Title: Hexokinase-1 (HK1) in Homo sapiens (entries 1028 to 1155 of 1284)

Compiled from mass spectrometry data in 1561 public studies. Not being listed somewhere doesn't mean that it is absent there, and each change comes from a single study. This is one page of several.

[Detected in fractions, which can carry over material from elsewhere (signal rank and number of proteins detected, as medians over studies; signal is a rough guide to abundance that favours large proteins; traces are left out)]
- A549 cells, late endosomes (Homo sapiens with Influenza A virus) [no. 1200 of 7200 (1 study)]
- U2OS cells, mitochondria-enriched membranes [no. 850 of 3900 (1 study)]
- lung, soluble fraction [no. 660 of 2300 (1 study)]
- T128 cells, cell surface [no. 740 of 2800 (1 study)]
- iPSC-derived motor neurons, synaptosomes [no. 810 of 3300 (1 study)]
- 16HBE14o- cells, microvesicles [no. 880 of 3800 (1 study)]
- KE-37 cells, centrosomes [no. 790 of 3000 (1 study)]
- BxPC-3 cells, culture medium [no. 730 of 2600 (1 study)]
- neuroblastoma xenograft, plasma membrane [no. 960 of 4400 (1 study)]
- BEAS-2B cells, nucleus [no. 910 of 3600 (1 study)]
- PANC-1 cells, culture medium [no. 830 of 2800 (1 study)]
- SW480 cells, culture medium [no. 1200 of 5100 (1 study)]
- LS1034 cells, culture medium [no. 1200 of 5700 (1 study)]
- IMR-5 cells, plasma membrane [no. 1100 of 4500 (1 study)]
- HEK293F cells, cytoplasm [no. 1300 of 5700 (1 study)]
- MDA-MB-231 cells, cytosol [no. 1200 of 4200 (1 study)]

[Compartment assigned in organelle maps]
- mitochondrion [U2OS cells, NCI-H1975 cells, NCI-H2009 cells, MRC-5 cells, liver, HEK293 cells, SGBS adipocytes, iPSC-CMs, A549 cells]

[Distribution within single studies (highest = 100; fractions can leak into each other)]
- central nervous system cancer cell lines 100, pleura cancer cell lines 96, thyroid cancer cells 78, upper aerodigestive tract cancer cell lines 59, down to liver cancer cell lines 13
- PC-3 cells 100, RERF-LC-KJ cells 82, ABC-1 cells 21
- SK-BR-3 cells 100, BT-549 cells 78, MCF7 cells 72, LCC2 cells 70, down to HCC1187 cells 29
- HCC1419 cells 100, T47D cells 77, MCF7 cells 71, SUM149PT cells 62, down to CAL-51 cells 37
- HCC2157 cells 100, SUM185PE cells 96, MDA-MB-453 cells 61, MDA-MB-231 cells 55, down to HCC1937 cells 34
- cortical neurons 100, induced pluripotent stem cells 88, neural progenitor cells 33
- hepatic stellate cells 100, Kupffer cells 70, liver sinusoidal endothelial cells 46, hepatocytes 2
- induced pluripotent stem cells 100, foreskin fibroblasts 84, embryoid bodies 46
- induced pluripotent stem cells 100, RKO cells 48, HT-29 cells 44
- Caki-2 cells 100, ECRF24 cells 80, A-498 cells 52, ACHN cells 48, down to Caki-1 cells 29
- RS4;11 cells cell surface 100, EBV B lymphoblastoid cells cell surface 59, BEL-1 cells cell surface 47, REH cells cell surface 45, down to SUP-B15 cells cell surface 8
- HEL92.1.7 cells 100, MM1 cells 96, Kasumi-1 cells 82, SET-2 cells 80, down to PLB-985 cells 4
- RPMI-7951 cells 100, SK-MEL-1 cells 97, A375 cells 71, SK-MEL-3 cells 61, down to SH-4 cells 48
- Hs 766T cells 100, MIA PaCa-2 cells 17, AsPC-1 cells 17, PL45 cells 16
- spinal cord 100, subplate 42, cerebral cortex 41, striatum 36, down to dorsal subventricular zone 8
- SK-BR-3 cells membranes 100, PNT2 cells membranes 18, Caco-2 cells membranes 4
- HFE cells 100, NUGC cells 35, MKN cells 22
- fractions of trophectoderm stem cells: whole 100, nanovesicles 58, extracellular vesicles 30
- SK-N-AS cells 100, CAL-33 cells 51, HEK293T cells 43, Jurkat cells 22
- RPE1 cells 100, U2OS cells 70, HEK293T cells 31, HCT116 cells 20
- SNU-182 cells 100, SNU-387 cells 78, PH5CH hepatocytes 70, HuH-1 cells 53, down to Huh7 cells 10
- MCF7 cells 100, BLM cells 63, NCI-H1975 cells 56, SK-MEL-147 cells 43, down to Jurkat cells 15
- PANC-1 cells 100, SW1990 cells 97, HPAC cells 97, MIA PaCa-2 cells 96, down to Panc 10.05 cells 40
- GAMG cells 100, K562 cells 86, LNCaP cells 80, RKO cells 67, down to HepG2 cells 12
- SNU-182 cells 100, PH5CH-LTm cells 80, SNU-387 cells 78, PH5CM-LTb1 cells 74, down to Huh7 cells 10
- NCI-H1437 cells culture medium 100, NCI-H1975 cells culture medium 80, NCI-H23 cells culture medium 27
- NBL-S cells 100, SH-SY5Y cells 77, NLF cells 49
- pancreatic stellate cells 100, PANC-1 and stellate cell co-culture 62, PANC-1 cells 42
- CaOV3 cells 100, SK-OV-3 cells 92, OVSAHO cells 91, ES-2 cells 63, down to JHOC-5 cells 25
- MOLM-16 cells 100, NOMO-1 cells 43, K562 cells 39
- MCF10A cells 100, MDA-MB-231 cells 55, BT-549 cells 36
- fractions of HEK293T cells: whole 100, microsomes 56, REEP5-positive ER membrane vesicles 52
- fractions of MDA-MB-231 cells: blebbisomes 100, motile vesicles 84, large extracellular vesicles 60, small extracellular vesicles 8

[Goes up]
- RTCB knockout vs non-targeting control, both pre-treated with interferon alpha, in human A549 lung adenocarcinoma cells pre-treated with interferon alpha: quantified only in RTCB KO (n=4)
- dexamethasone (1 µM, 48 h) vs untreated, in human A549 lung adenocarcinoma cells: 1.7x (n=4)
- osteogenic induction for 14 days vs growth medium (day 0), mock control cells, in human ASC/TERT1 adipose-derived mesenchymal stem cells carrying an empty vector: 1.9x (n=3)
- 100 µM morphine (24 h) vs untreated, in extracellular vesicles released by primary human brain microvascular endothelial cells grown in culture: 1.5x (n=3)
- TNFa-mix vs untreated, in human Caco-2 cells: quantified only in TNFa-mix (n=6)
- subarachnoid hemorrhage vs control, in cerebrospinal fluid from human patients: 1.3x (n=4)
- doxycycline-induced EWSR1-ERG knockdown vs untreated, in human CHLA-25 Ewing sarcoma cells with doxycycline-inducible EWSR1-ERG shRNA: 1.5x (n=3)
- interferon gamma (600 ng/ml, 48 h) vs DMSO vehicle control, in colorectal cancer patient-derived organoid cells expanded in culture: 1.9x (n=3)
- neurons vs neural progenitor cells, in cortical neurons differentiated from human induced pluripotent stem cells vs neural progenitor cells differentiated from human induced pluripotent stem cells: 2.9x (n=6)
- cortical organoids (IDMA medium) vs undifferentiated iPSCs, in 10-week cortical organoids differentiated from human induced pluripotent stem cells vs human induced pluripotent stem cells (UCLiOO017-A-1 line): 4.6x (n=3)
- cortical organoids (BrainPhys medium) vs undifferentiated iPSCs, in 10-week cortical organoids differentiated from human induced pluripotent stem cells vs human induced pluripotent stem cells (UCLiOO017-A-1 line): 5.5x (n=3)
- 14 days of differentiation (PBS) vs undifferentiated, in human neural stem cells differentiated in culture for 14 days vs human neural stem cells in culture: 1.5x (n=3)
- 30 days of differentiation vs undifferentiated stem cells, in human neocortex-derived neuroepithelial stem cell cultures: 2x (n=3)
- 60 days of differentiation vs undifferentiated stem cells, in human neocortex-derived neuroepithelial stem cell cultures: 2.5x (n=3)
- 90 days of differentiation vs undifferentiated stem cells, in human neocortex-derived neuroepithelial stem cell cultures: 2.4x (n=3)
- 120 days of differentiation vs undifferentiated stem cells, in human neocortex-derived neuroepithelial stem cell cultures: 3.8x (n=2)
- DAP5 shRNA knockdown vs non-targeting shRNA, in human H9 embryonic stem cells grown on Matrigel after passage on mouse feeder fibroblasts: 1.6x (n=4)
- orthochromatic stage vs polychromatophilic stage, in FACS-sorted erythroid cells from in vitro differentiation of human CD34+ hematopoietic stem and progenitor cells: 1.9x (n=4)
- neoplastic parenchyma vs histologically healthy acinar parenchyma, in microdissected parenchymal regions of pancreas from pancreatic ductal adenocarcinoma patients: 2.3x (n=9)
- 5 µM FRB44 vs untreated, in patient-derived GNS166 glioma stem cells cultured as adherent neural stem cell cultures: 1.6x (n=4)
- YRDC knockdown vs control knockdown, both in high threonine medium, in human GSC456 glioblastoma stem cells: 1.6x (n=4)
- ADAM12S overexpression vs ZsGreen control, in human H1688 small cell lung cancer cells stably expressing ZsGreen: 2.1x (n=3)
- gefitinib-resistant HCC827/GR vs parental HCC827, in human HCC827 lung adenocarcinoma cells: 2.7x (n=3)
- MRPS27 knockout vs wild type, in human HEK293 cells: 1.9x (n=4)
- MG132 vs DMSO in complete medium, in human HEK293T cells: 1.7x (n=4)
- MG132 vs DMSO in cysteine-free medium, in human HEK293T cells: 2.2x (n=4)
- venetoclax-azacitidine resistant subline vs parental, in human HL-60 acute myeloid leukemia cells: 9.4x (n=4)
- sodium butyrate (0.5 mM, 5 days) vs undifferentiated, in human HL-60 clone 15 cells: 3.4x (n=4)
- sodium butyrate plus IL-5 (5 days) vs undifferentiated, in human HL-60 clone 15 cells: 4x (n=4)
- PHD2 and GSTP1 double knockout vs control, in human HT29 colorectal cancer cells: 1.5x (n=3)
- Ngn2-induced neurons (18 days) vs hiPSCs, in human hiPSC-derived Ngn2-induced neurons vs human hiPSCs: 2.4x (n=2)
- ATG12 knockout vs wild type, in day-12 induced neurons derived from human H9 embryonic stem cells: 1.3x (n=3)
- 9 days of differentiation vs undifferentiated iPSCs, in human iPSC-derived NGN2-induced glial-free excitatory neurons (igNeurons) differentiated from iPSCs: 3.7x (n=3)
- day 40 neurons vs undifferentiated iPSCs, in human iPSC-derived NGN2-induced glial-free excitatory neurons (igNeurons) differentiated from iPSCs: 11x (n=3)
- day 7 of neuronal induction vs undifferentiated iPSCs, in human iPSC-derived cells carrying doxycycline-inducible NGN2, cultured feeder-free: 2.3x (n=3)
- day 14 of neuronal induction vs undifferentiated iPSCs, in human iPSC-derived cells carrying doxycycline-inducible NGN2, cultured feeder-free: 2.7x (n=3)
- day 60 vs day 5 of maturation, wild type, in human iPSC-derived cardiomyocytes: 15x (n=3)
- day 60 vs day 5 of maturation, cTnC D65A mutant, in human iPSC-derived cardiomyocytes: 19x (n=3)
- day 17 of differentiation vs day 0, in human induced pluripotent stem cells differentiated into keratinocytes in culture: 2.7x (n=5)
- day 7 of neuronal differentiation vs undifferentiated iPSCs, in human KOLF2.1J iPSCs differentiated into neurons in culture: 3x (n=5)
- day 10 of neuronal differentiation vs undifferentiated iPSCs, in human KOLF2.1J iPSCs differentiated into neurons in culture: 3.2x (n=5)
- day 14 of neuronal differentiation vs undifferentiated iPSCs, in human KOLF2.1J iPSCs differentiated into neurons in culture: 3.6x (n=5)
- day 21 of neuronal differentiation vs undifferentiated iPSCs, in human KOLF2.1J iPSCs differentiated into neurons in culture: 4.5x (n=5)
- day 28 of neuronal differentiation vs undifferentiated iPSCs, in human KOLF2.1J iPSCs differentiated into neurons in culture: 4.6x (n=5)
- day 5 vs day 0 of doxycycline-induced NGN3 differentiation, in human NGN3-inducible iPSC-derived neurons (NGN3m line) differentiated in culture: 2x (n=3)
- day 5 vs day 3 of doxycycline-induced NGN3 differentiation, in human NGN3-inducible iPSC-derived neurons (NGN3m line) differentiated in culture: 1.8x (n=3)
- imatinib-resistant ImR vs parental K562, both drug-free, in human K562 chronic myeloid leukemia cells and their imatinib-resistant derivative ImR: 1.3x (n=4)
- lymphocyte-rich hepatocellular carcinoma vs adjacent normal tissue, in formalin-fixed paraffin-embedded liver tissue from patients with hepatocellular carcinoma: 1.6x (n=13)
- severe alcohol-related hepatitis vs healthy liver, in RIPA-soluble protein fraction of human liver tissue: 5x (n=11)
- alcohol-related cirrhosis vs healthy liver, in RIPA-soluble protein fraction of human liver tissue: 3.5x (n=11)
- 10 nM R1881 vs ethanol vehicle, in human LNCaP cells grown in charcoal-stripped serum medium: 2.2x (n=3)
- day 15 of differentiation vs day 0, wild type, in human LUHMES cells differentiated towards neurons in culture: 2.9x (n=3)
- CL1-5 cell line vs CL1-0 cell line, in membrane proteins from human lung adenocarcinoma cell lines: 1.6x (n=3)
- tamoxifen-resistant (TAMR) vs parental, both serum-starved and unstimulated, in human MCF7 breast cancer cells: 1.6x (n=3)
- palbociclib (7 days) vs DMSO, in serum-containing medium, in human MDA-MB-231 breast cancer cells: 2x (n=2)
- palbociclib (7 days) vs DMSO, serum-free medium for the last 24 h, in human MDA-MB-231 breast cancer cells: 2.1x (n=3)
- palbociclib (7 days) vs DMSO, in serum-free culture medium of human MDA-MB-231 breast cancer cells: 1.4x (n=3)
- Plasmax vs DMEM culture medium, in human MDA-MB-231BR breast cancer cells: quantified only in Plasmax (n=3)
- wild-type COX4I1 cDNA vs empty vector, in mitochondria isolated from COX4I1-knockout human MOLM-13 leukemia cells: 2.1x (n=3)
- 100 nM crenolanib vs DMSO control, in human MOLM-14 acute myeloid leukemia cells: 1.3x (n=3)
- day 120 vs day 40 in hSYN1::dTomato+ neurons, in hSYN1::dTomato-positive cells FACS-sorted from telencephalic organoids grown from human H9 dual reporter stem cells: 1.6x (n=3)
- doxycycline-induced CDS2 knockout vs DMSO vehicle, in human OMM2.5 uveal melanoma cells expressing Cas9 with a doxycycline-inducible CDS2 sgRNA: 1.3x (n=3)
- acinar cell carcinoma vs normal, in formalin-fixed paraffin-embedded pancreas tissue from people: 2x (n=9)
- pancreatoblastoma vs normal, in formalin-fixed paraffin-embedded pancreas tissue from people: 2x (n=9)
- pancreatic ductal adenocarcinoma vs normal, in formalin-fixed paraffin-embedded pancreas tissue from people: 4.6x (n=9)
- day 59 duct-like organoids vs day 13 pancreatic progenitors, in pancreatic cells differentiated in vitro from human embryonic stem cell line HUES8: 2x (n=3)
- 500 nM brequinar (7 days) vs DMSO, in human PaTu-8902 pancreatic cancer cells: 2x (n=3)
- 5 uM brequinar (7 days) vs DMSO, in human PaTu-8902 pancreatic cancer cells: 2x (n=3)
- 5 uM brequinar (24 h) vs DMSO, in human PaTu-8988T pancreatic cancer cells: 1.3x (n=3)
- day 18 vs day 0 of neuronal induction, 2D culture, in human ReNcell neural stem cells differentiated into neurons: 1.5x (n=2)
- 10 µM TBBPA vs DMSO (8 days), in in vitro differentiated human SGBS adipocytes: 1.5x (n=4)
- FT671 vs DMSO, undifferentiated, in human SH-SY5Y neuroblastoma cells: 2.4x (n=3)
- retinoic acid in 10% FBS for 6 days vs undifferentiated, in human SH-SY5Y neuroblastoma cells: 2.8x (n=3)
- retinoic acid then retinoic acid plus TPA in 10% FBS for 6 days vs undifferentiated, in human SH-SY5Y neuroblastoma cells: 2.4x (n=3)
- retinoic acid in 3% FBS for 6 days vs undifferentiated, in human SH-SY5Y neuroblastoma cells: 2.1x (n=3)
- retinoic acid then retinoic acid plus TPA in 3% FBS for 6 days vs undifferentiated, in human SH-SY5Y neuroblastoma cells: 1.7x (n=3)
- FB23-2 (8 µM, 24 h) vs DMSO, in patient-derived SU-DIPGXIII diffuse midline glioma cells: 1.6x (n=3)
- hypoxia vs normoxia, both at pH 7.4, in human SW1222 colorectal cancer cells: 1.7x (n=3)